**Clostridioides difficile CD630_03040, Putative glutamine amidotransferase domain-containing protein [Q18D46]**

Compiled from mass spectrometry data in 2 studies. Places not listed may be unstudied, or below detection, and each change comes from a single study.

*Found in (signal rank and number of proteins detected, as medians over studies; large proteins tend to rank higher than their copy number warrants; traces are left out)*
cultured cells (Clostridioides difficile with Agathobacter rectalis) [#960 of 1700 (1 study)]
cultured cells [#1000 of 1900 (1 study)]

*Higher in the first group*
spores vs vegetative cells — spores of Clostridioides difficile 630 vs vegetative cells of Clostridioides difficile 630 grown in culture — 120x (n=3)